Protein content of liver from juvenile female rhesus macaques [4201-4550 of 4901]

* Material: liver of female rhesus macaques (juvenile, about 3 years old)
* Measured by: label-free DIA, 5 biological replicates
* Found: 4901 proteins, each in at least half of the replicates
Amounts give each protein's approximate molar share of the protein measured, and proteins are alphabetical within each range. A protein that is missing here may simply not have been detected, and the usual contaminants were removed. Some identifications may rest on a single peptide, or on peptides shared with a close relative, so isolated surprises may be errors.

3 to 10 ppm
* A0A0H4LFN4 – Immunglobulin light chain variable region
* A0A1D5Q082
* A0A1D5Q1G9
* A0A1D5Q343
* A0A1D5Q4D0
* A0A1D5Q507
* A0A1D5Q6B5
* A0A1D5Q6N8
* A0A1D5Q8L9
* A0A1D5Q8Y7
* A0A1D5Q9H8
* A0A1D5Q9Y4 – Uncharacterized protein
* A0A1D5QB24
* A0A1D5QD33
* A0A1D5QFG2
* A0A1D5QHP7
* A0A1D5QHZ2
* A0A1D5QIY5
* A0A1D5QJY8
* A0A1D5QMH5
* A0A1D5QQ96
* A0A1D5QRD4
* A0A1D5QRP0
* A0A1D5QTZ1
* A0A1D5QU54
* A0A1D5QV17
* A0A1D5QWW6
* A0A1D5R1E8
* A0A1D5R289
* A0A1D5R4B0
* A0A1D5R859
* A0A1D5RAV0
* A0A1D5RAY5
* A0A1D5RE67
* A0A1D5RFP2
* A0A1D5RGN4
* A0A1D5RHF5
* A0A1D5RHG6
* A0A1D5RJA5
* ABRACL – Costars family protein ABRACL
* ACTR10 – Actin-related protein 10
* ADCK5 – AarF domain containing kinase 5
* AGPS – Alkylglycerone-phosphate synthase
* AHCTF1 – AT-hook containing transcription factor 1
* ALAS1 – 5-aminolevulinate synthase
* ALS2 – Alsin Rho guanine nucleotide exchange factor ALS2
* ANKDD1A – Ankyrin repeat and death domain containing 1A
* ANO6 – Anoctamin
* APPL2 – DCC-interacting protein 13-beta
* ASMTL – N-acetylserotonin O-methyltransferase-like protein isoform 1
* ATG2A – Autophagy related 2A
* ATG4B – Cysteine protease
* ATG5 – Autophagy protein 5
* ATG9A – ATP-binding cassette sub-family B member 6
* ATP4A – Sodium/potassium-transporting ATPase subunit alpha
* ATXN10 – Ataxin-10
* ATXN2 – Ataxin 2
* BAIAP2L1 – BAR/IMD domain-containing adapter protein 2-like 1
* BCAP29 – tRNA-dihydrouridine(20a/20b) synthase [NAD(P)+]-like
* BCAS3 – BCAS3 microtubule associated cell migration factor
* BCCIP – BRCA2 and CDKN1A interacting protein
* BCHE – Carboxylic ester hydrolase
* BICD2 – BICD cargo adaptor 2
* BMP2K – non-specific serine/threonine protein kinase
* BOP1 – Ribosome biogenesis protein BOP1
* BTNL9 – RING-type E3 ubiquitin transferase
* BZW2 – eIF5-mimic protein 1
* C11H12orf57 – Protein C10
* C1QB – Complement C1q B chain
* C4BPB – Complement component 4 binding protein beta
* CAB39 – Calcium-binding protein 39
* CACNA2D1 – Voltage-dependent calcium channel subunit alpha-2/delta-1
* CALCRL – Calcitonin gene-related peptide type 1 receptor
* CBX5 – Chromobox 5
* CCDC12 – Coiled-coil domain containing 12
* CD74 – Ia antigen-associated invariant chain
* CEBPB – CCAAT/enhancer-binding protein beta
* CKAP4 – Cytoskeleton-associated protein 4
* CLIC2 – Chloride intracellular channel protein 2
* COMMD10 – COMM domain containing 10
* COMMD2 – COMM domain containing 2
* COMMD5 – COMM domain-containing protein 5
* COMTD1 – Catechol-O-methyltransferase domain containing 1
* CPSF2 – Cleavage and polyadenylation specificity factor subunit 2
* CSNK2A2 – Casein kinase II subunit alpha
* CTNNBL1 – Beta-catenin-like protein 1
* CTSF – Cathepsin F
* CXXC1 – CXXC-type zinc finger protein 1
* DCAKD – Dephospho-CoA kinase domain-containing protein
* DDI1 – DNA damage inducible 1 homolog 1
* DDX54 – ATP-dependent RNA helicase DDX54
* DGAT2 – Acyltransferase
* DNAJB4 – DnaJ heat shock protein family (Hsp40) member B4
* DNAJC5 – DnaJ homolog subfamily C member 5
* DTX2 – E3 ubiquitin-protein ligase
* EARS2 – Nondiscriminating glutamyl-tRNA synthetase EARS2, mitochondrial
* EGK_02484 – E3 ubiquitin-protein ligase
* EGK_04344 – Acetoacetyl-CoA synthetase
* EGK_05038 – Cleavage and polyadenylation specificity factor subunit 3
* EGK_09508 – Tubulin beta chain
* EGK_10043 – small monomeric GTPase
* EGK_10566 – Protein FAM98C
* EGK_10923 – Napsin-A
* EGK_11346 – Golgin B1
* EGK_12121 – 2-hydroxyacyl-CoA lyase 1
* EGK_13950 – ELK domain-containing protein
* EGK_14658 – E3 ubiquitin-protein ligase PPP1R11
* EGK_14765 – Antigen peptide transporter 1
* EGK_15403 – Golgi-associated PDZ and coiled-coil motif-containing protein
* EGK_16258 – Aspartylglucosaminidase
* EGK_16424 – UDP-glucuronosyltransferase
* EGK_16541 – Neurolysin, mitochondrial
* EGK_18912 – DNA-dependent protein kinase catalytic subunit
* EGK_18995 – Armadillo repeat-containing protein 1
* EGK_19361 – Protein HGH1 homolog
* EGK_20513 – Eukaryotic peptide chain release factor GTP-binding subunit ERF3B
* EIF4EBP3 – Eukaryotic translation initiation factor 4E binding protein 3
* EIF4G3 – Eukaryotic translation initiation factor 4 gamma 3
* EPS15L1 – Epidermal growth factor receptor substrate 15-like 1
* EXOC7 – Exocyst complex component 7
* F6PIR9
* F6S3T8
* F6SDL4
* F6V0W6
* F6V3F8
* F6V6S9
* F6VIQ1
* F6Y6P5
* F6YYY3
* F7ACM0
* F7B2E3
* F7BXC4
* F7C5L8
* F7G329
* F7GG28
* F7HGX9
* F7HKB4
* FAM210A – Protein FAM210A
* FARP2 – FERM, ARHGEF and pleckstrin domain-containing protein 2
* FKBP9 – peptidylprolyl isomerase
* FN3KRP – protein-ribulosamine 3-kinase
* FNDC3B – Fibronectin type III domain-containing protein 3B
* FOCAD – Focadhesin
* FOLR2 – Folate receptor beta
* GABARAPL2 – Gamma-aminobutyric acid receptor-associated protein-like 2
* GAK – Cyclin-G-associated kinase
* GOLGA4 – Golgin A4
* GOLPH3L – Golgi phosphoprotein 3-like
* GPD2 – Glycerol-3-phosphate dehydrogenase
* GPKOW – G-patch domain and KOW motifs-containing protein
* HECTD3 – E3 ubiquitin-protein ligase HECTD3
* HEXIM1 – HEXIM P-TEFb complex subunit 1
* HRAS – small monomeric GTPase
* HSPA13 – Heat shock 70 kDa protein 13
* IGF2 – Insulin-like growth factor 2
* IGFBP4 – Insulin-like growth factor-binding protein 4
* IL1RAP – Interleukin-1 receptor accessory protein
* IL6ST – Interleukin-6 receptor subunit beta
* ISYNA1 – Inositol-3-phosphate synthase 1
* ITGA9 – Integrin alpha-9
* KDELR1 – ER lumen protein-retaining receptor
* KDM1A – Lysine-specific histone demethylase
* LDAH – Lipid droplet-associated hydrolase
* LGALS4 – Galectin
* LMF1 – Lipase maturation factor
* LMO7 – LIM domain 7
* LOC100425930 – Tryptase delta 1
* LOC106995287 – Vacuolar fusion protein CCZ1 homolog
* LOC695158 – Guanylate binding protein 7
* LRATD2 – LRAT domain containing 2
* LUC7L – LUC7 like
* LYAR – Cell growth-regulating nucleolar protein
* MCMBP – Mini-chromosome maintenance complex-binding protein
* MCUR1 – Mitochondrial calcium uniporter regulator 1
* MGAT2 – Alpha-1,6-mannosyl-glycoprotein 2-beta-N-acetylglucosaminyltransferase
* MRGPRF – Mas-related G-protein coupled receptor member F
* MRPS35 – 28S ribosomal protein S35, mitochondrial isoform 1
* MT1E – Metallothionein
* MTFR1 – Mitochondrial fission regulator
* MTHFR – Methylenetetrahydrofolate reductase
* MTMR10 – Myotubularin-related protein 10
* NBAS – NBAS subunit of NRZ tethering complex
* NCF2 – Neutrophil cytosol factor 2
* ND4 – NADH-ubiquinone oxidoreductase chain 4
* NDUFC1 – NADH dehydrogenase [ubiquinone] 1 subunit C1, mitochondrial
* NEDD4 – E3 ubiquitin-protein ligase
* NFX1 – Transcriptional repressor NF-X1
* NUB1 – NEDD8 ultimate buster 1
* NUP205 – Nucleoporin 205
* NUP58 – Nucleoporin 58
* OGA – Protein O-GlcNAcase
* PAPLN – Papilin
* PCDH1 – Protocadherin 1
* PCOLCE – Procollagen C-endopeptidase enhancer 1
* PDZD11 – PDZ domain-containing protein 11
* PELP1 – Proline, glutamate and leucine rich protein 1
* PES1 – Pescadillo homolog
* PFKM – ATP-dependent 6-phosphofructokinase
* PGGHG – Protein-glucosylgalactosylhydroxylysine glucosidase
* PGM5 – Phosphoglucomutase 5
* PHF23 – PHD finger protein 23
* PIGS – Phosphatidylinositol glycan anchor biosynthesis class S
* PLIN4 – Perilipin 4
* PLRG1 – Pleiotropic regulator 1
* POLR2C – DNA-directed RNA polymerase II subunit RPB3
* POLR2G – DNA-directed RNA polymerase subunit
* PPP1R9B – Protein phosphatase 1 regulatory subunit 9B
* PRKACB – cAMP-dependent protein kinase
* PRKAR2B – Protein kinase cAMP-dependent type II regulatory subunit beta
* PRUNE1 – Exopolyphosphatase PRUNE1
* PTP4A2 – protein-tyrosine-phosphatase
* PYCARD – Apoptosis-associated speck-like protein containing a CARD
* QSOX2 – Sulfhydryl oxidase
* RABGAP1 – Rab GTPase-activating protein 1
* RAI14 – Retinoic acid induced 14
* RBM26 – RNA-binding protein 26
* RBPMS – RNA binding protein, mRNA processing factor
* RCOR1 – REST corepressor 1
* RECK – Reversion-inducing cysteine-rich protein with Kazal motifs
* REPS1 – RALBP1 associated Eps domain containing 1
* RETREG2 – Reticulophagy regulator family member 2
* RNF126 – E3 ubiquitin-protein ligase RNF126
* RNF181 – E3 ubiquitin-protein ligase RNF181
* SCAF1 – SR-related CTD associated factor 1
* SCAMP1 – Secretory carrier-associated membrane protein
* SDCBP – Syndecan binding protein
* SETD7 – Histone-lysine N-methyltransferase SETD7
* SF3B5 – Splicing factor 3B subunit 5
* SIRT3 – Sirtuin 3
* SKIC3 – Superkiller complex protein 3
* SLC30A1 – Uncharacterized protein
* SLC4A4 – Anion exchange protein
* SLC5A6 – Sodium-dependent multivitamin transporter
* SMARCA1 – SWI/SNF related, matrix associated, actin dependent regulator of chromatin, subfamily a, member 1
* SMOC1 – SPARC related modular calcium binding 1
* SMYD5 – Protein-lysine N-trimethyltransferase SMYD5
* SNTB2 – Beta-2-syntrophin
* SNX8 – Sorting nexin-8
* SPHK2 – sphingosine kinase
* SPTB – Spectrin beta chain
* SRCIN1 – SRC kinase signaling inhibitor 1
* STAP2 – Signal-transducing adaptor protein 2
* STXBP2 – Syntaxin binding protein 2
* SUN2 – SUN domain-containing protein 2 isoform b
* SURF1 – SURF1-like protein
* SYNE2 – Nesprin-2
* TATDN1 – Deoxyribonuclease TATDN1
* TBC1D5 – TBC1 domain family member 5
* TBCE – Tubulin-specific chaperone E
* TDO2 – Tryptophan 2,3-dioxygenase
* TEP1 – Telomerase protein component 1
* TIMMDC1 – Complex I assembly factor TIMMDC1, mitochondrial
* TOR1A – Torsin
* TP73 – Tumor protein p73
* TRIP10 – Thyroid hormone receptor interactor 10
* TRIP12 – E3 ubiquitin-protein ligase
* TRIP6 – Thyroid hormone receptor interactor 6
* TSC22D1 – TSC22 domain family protein 1
* TSPAN14 – Tetraspanin
* UBE2O – (E3-independent) E2 ubiquitin-conjugating enzyme
* UBE3A – Ubiquitin-protein ligase E3A
* UBE3C – Ubiquitin-protein ligase E3C
* UCHL1 – Ubiquitin carboxyl-terminal hydrolase
* USE1 – Vesicle transport protein USE1
* USP19 – Ubiquitin carboxyl-terminal hydrolase 19
* VPS26C – Vacuolar protein sorting-associated protein 26C
* VPS28 – Vacuolar protein sorting-associated protein 28 homolog
* WDR45 – WD repeat domain phosphoinositide-interacting protein 4
* WNK1 – non-specific serine/threonine protein kinase
* XRCC1 – X-ray repair cross complementing 1
* YIPF3 – Protein YIPF3
* ZC3H11A – Zinc finger CCCH domain-containing protein 11A
* ZC3H7B – Zinc finger CCCH-type containing 7B
* ZNHIT6 – Box C/D snoRNA protein 1

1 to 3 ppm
* A0A1D5Q2V4
* A0A1D5Q730
* A0A1D5Q7F3
* A0A1D5Q8T8
* A0A1D5QEJ1
* A0A1D5QGS0
* A0A1D5QJG0
* A0A1D5QK27
* A0A1D5QNU0
* A0A1D5QRF5
* A0A1D5R1H3
* A0A1D5R216
* ABHD3 – Phospholipase ABHD3
* AEBP1 – Adipocyte enhancer-binding protein 1
* AGO2 – Protein argonaute-2
* APBB3 – Steroid receptor RNA activator 1
* ARHGEF40 – Rho guanine nucleotide exchange factor 40
* ARMH3 – UPF0668 protein C10orf76
* ARMT1 – Sugar phosphate phosphatase
* ATG16L1 – Autophagy-related protein 16-1
* CDC73 – Parafibromin
* COG6 – Conserved oligomeric Golgi complex subunit 6
* COX3 – Cytochrome c oxidase subunit 3
* CPTP – Ceramide-1-phosphate transfer protein
* DHX16 – Pre-mRNA-splicing factor ATP-dependent RNA helicase DHX16
* EGK_01337 – Integrator complex subunit 3
* EGK_05482 – Protein phosphatase 1 regulatory subunit 14
* EGK_07324 – Lipocalin/cytosolic fatty-acid binding domain-containing protein
* EGK_16711 – Aminopeptidase
* EGK_19156 – Ribonucleases P/MRP protein subunit POP1
* EGK_19969 – Copper homeostasis protein cutC homolog
* F7GGT6
* F7H3K9
* F7H436
* F7HIK9
* FXR2 – FMR1 autosomal homolog 2
* GTF2F2 – General transcription factor IIF subunit 2
* GTF2H2 – General transcription factor IIH subunit
* HEATR5B – HEAT repeat-containing protein 5B
* HOOK1 – Hook microtubule tethering protein 1
* HSPA1L – Heat shock 70 kDa protein 1-like
* HTT – Huntingtin
* KIAA2013 – KIAA2013
* LAMTOR4 – Ragulator complex protein LAMTOR4
* LCAT – Phosphatidylcholine-sterol acyltransferase
* LOC114677048 – trypsin
* LOC714689 – Nuclear factor NF-kappa-B p100 subunit
* MRPL36 – Ribosomal protein
* MRPS18C – Small ribosomal subunit protein bS18m
* MTRF1L – Peptide chain release factor 1-like, mitochondrial
* NAA35 – N-alpha-acetyltransferase 35, NatC auxiliary subunit
* NISCH – Nischarin
* OSBPL11 – Oxysterol-binding protein
* P2RX4 – P2X purinoceptor
* PCID2 – PCI domain-containing protein 2
* PGPEP1 – Pyroglutamyl-peptidase I
* PHAX – Phosphorylated adapter RNA export protein
* PPFIA1 – PTPRF interacting protein alpha 1
* PPP4R3A – SMEK homolog 1
* PRC1 – Protein regulator of cytokinesis 1
* PROSER2 – Proline and serine rich 2
* PWP1 – Periodic tryptophan protein 1 homolog
* RALGAPA2 – Ral GTPase activating protein catalytic subunit alpha 2
* RNF213 – E3 ubiquitin-protein ligase RNF213
* SELENOT – Selenoprotein T
* SEMA4G – Semaphorin-4G
* SLC27A4 – Arachidonate--CoA ligase
* SYMPK – Symplekin
* TFCP2 – Transcription factor CP2
* TIA1 – TIA1 cytotoxic granule associated RNA binding protein
* TOP2B – DNA topoisomerase 2
* UEVLD – UEV and lactate/malate dehyrogenase domains
* UNC119B – Protein unc-119 homolog B
* VPS51 – Vacuolar protein sorting-associated protein 51 homolog
* WDR44 – WD repeat-containing protein 44
* ZNF638 – Zinc finger protein 638